Ivns1abp (Influenza virus NS1A binding protein), Rattus norvegicus

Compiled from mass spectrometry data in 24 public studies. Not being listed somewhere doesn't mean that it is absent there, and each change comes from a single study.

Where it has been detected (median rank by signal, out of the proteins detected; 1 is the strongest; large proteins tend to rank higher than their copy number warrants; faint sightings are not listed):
  heart primordium	#1300 of 7200 (1 study)
  primitive heart tube	#1900 of 7100 (1 study)
  heart	#1600 of 4400 (5 studies, 1200 to 2100)
  heart left ventricle	#1600 of 3600 (2 studies, 1300 to 1800)
  spinal cord	#2400 of 6700 (2 studies, 1300 to 3400)
  kidney	#2500 of 7300 (3 studies, 1300 to 3000)
  INS-1E cells	#2600 of 6300 (2 studies, 1500 to 3800)
  medial prefrontal cortex	#2200 of 4500 (1 study)
  PC12 cells	#2400 of 3900 (1 study)
  liver	#3100 of 5900 (2 studies, 2000 to 4200)
  astrocytes	#2500 of 3700 (1 study)
  kidney tubules	#3200 of 5900 (1 study)
  right atrium	#3700 of 5700 (1 study)
  left ventricle	#3600 of 5400 (1 study)
  right ventricle	#3700 of 5300 (1 study)
  hippocampus	#4700 of 8500 (2 studies, 4500 to 5000)

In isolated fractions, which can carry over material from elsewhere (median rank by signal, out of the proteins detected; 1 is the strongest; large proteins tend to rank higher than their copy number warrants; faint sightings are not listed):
  INS-1E cells, cytoplasm	#1700 of 6800 (1 study)

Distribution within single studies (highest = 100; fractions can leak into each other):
  fractions of INS-1E cells: cytoplasm 100, whole 31, nucleus 9, membranes 5

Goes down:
  hearts of young Sprague-Dawley rats, males and females pooled; doxorubicin vs saline: 1.8× (n=6)

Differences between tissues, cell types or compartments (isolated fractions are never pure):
  Rattus norvegicus INS-1E cells; cytoplasm vs total lysate: 2.5× higher (n=3)
  Rattus norvegicus INS-1E cells; membrane fraction vs total lysate: 7.9× lower (n=3)
  Rattus norvegicus INS-1E cells; nucleus vs total lysate: 3.8× lower (n=3)

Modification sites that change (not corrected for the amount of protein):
  S294 phosphorylation (A0A0G2QC03): differentiated rat L6 myotubes; hyperosmotic stress vs untreated: 3.9× higher (n=3)
  S296 phosphorylation (A0A0G2QC03): differentiated rat L6 myotubes; hyperosmotic stress vs untreated: 2.6× higher (n=3)